## Secretory carrier-associated membrane protein (SCAMP2) in Bos taurus

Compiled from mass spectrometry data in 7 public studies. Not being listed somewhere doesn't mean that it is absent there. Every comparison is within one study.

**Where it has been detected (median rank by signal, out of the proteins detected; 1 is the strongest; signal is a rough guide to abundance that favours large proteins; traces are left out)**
• milk somatic cells — rank 220 of 1500 (1 study)
• cumulus cells — rank 940 of 2100 (1 study)
• granulosa cells — rank 1400 of 4100 (1 study)
• kidney — rank 2200 of 5200 (1 study)
• anterior pituitary — rank 2000 of 3800 (1 study)
• myoblasts — rank 2400 of 4800 (1 study)
• testis — rank 2900 of 4400 (1 study)